ARL6IP5 – PRA1 family protein in Macaca mulatta

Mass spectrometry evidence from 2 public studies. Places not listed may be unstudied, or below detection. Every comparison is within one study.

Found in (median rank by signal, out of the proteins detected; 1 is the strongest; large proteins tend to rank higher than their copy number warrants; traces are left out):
- adrenal gland: no. 340 of 7100 (1 study)
- aortic arch: no. 400 of 4800 (1 study)
- thymus: no. 490 of 6800 (1 study)
- carotid artery: no. 420 of 4500 (1 study)
- lung: no. 550 of 6200 (1 study)
- heart: no. 410 of 3300 (1 study)
- pituitary gland: no. 620 of 7200 (1 study)
- femoral vein: no. 440 of 3300 (1 study)
- frontal pole: no. 590 of 6000 (1 study)
- cecum: no. 620 of 6500 (1 study)
- spleen: no. 640 of 6400 (1 study)
- skin of back: no. 590 of 5300 (1 study)
- femoral artery: no. 480 of 3500 (1 study)
- supramarginal gyrus: no. 650 of 6200 (1 study)
- skeletal muscle: no. 380 of 2000 (1 study)
- fallopian tube: no. 670 of 6400 (1 study)
- pancreas: no. 620 of 5300 (1 study)
- hippocampus: no. 660 of 5800 (1 study)
- stomach: no. 710 of 6600 (1 study)
- hypothalamus: no. 690 of 6100 (1 study)
- superior temporal gyrus: no. 720 of 6000 (1 study)
- uterus: no. 640 of 4800 (1 study)
- thyroid gland: no. 740 of 5000 (1 study)
- ileocecum: no. 840 of 5300 (1 study)
- ovary: no. 770 of 4400 (1 study)
- kidney: no. 960 of 5900 (1 study)
- facial skin: no. 770 of 3400 (1 study)
- duodenum: no. 1200 of 5900 (1 study)
- primary visual cortex: no. 590 of 1200 (1 study)
- entorhinal cortex: no. 610 of 1300 (1 study)
- dorsolateral prefrontal cortex: no. 590 of 1100 (1 study)
- liver: no. 1300 of 4900 (1 study)